**Bos taurus ZNF207, Uncharacterized protein**

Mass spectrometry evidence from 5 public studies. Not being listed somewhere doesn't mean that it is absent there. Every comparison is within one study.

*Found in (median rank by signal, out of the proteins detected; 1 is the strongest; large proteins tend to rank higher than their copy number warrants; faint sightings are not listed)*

  granulosa cells: no. 630 of 4100 (1 study)
  MDBK cells (Bos taurus with Caprine alphaherpesvirus 1): no. 900 of 3100 (1 study)
  MDBK cells: no. 940 of 3100 (1 study)
  cumulus cells: no. 930 of 2100 (1 study)
  testis: no. 1600 of 4400 (1 study)
  anterior pituitary: no. 1600 of 3800 (1 study)